Title: Sus scrofa Uncharacterized protein (A0A286ZIE2)

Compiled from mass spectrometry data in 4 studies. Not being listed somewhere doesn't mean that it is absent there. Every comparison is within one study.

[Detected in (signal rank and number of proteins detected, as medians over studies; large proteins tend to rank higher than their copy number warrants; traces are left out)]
  skeletal muscle [no. 130 of 780 (1 study)]
  heart left ventricle [no. 420 of 3500 (1 study)]

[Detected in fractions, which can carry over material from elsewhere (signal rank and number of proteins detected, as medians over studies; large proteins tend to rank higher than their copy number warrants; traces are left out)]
  meat exudate, peptides below 10 kDa [no. 11 of 99 (1 study)]
  heart, extracellular matrix [no. 78 of 530 (1 study)]

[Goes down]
  storage at -2 C for 25 days vs fresh, in exudate from pork longissimus lumborum muscle, peptides below 10 kDa: 170x (n=3)
  storage at 4 C for 15 days vs fresh, in exudate from pork longissimus lumborum muscle, peptides below 10 kDa: 92x (n=3)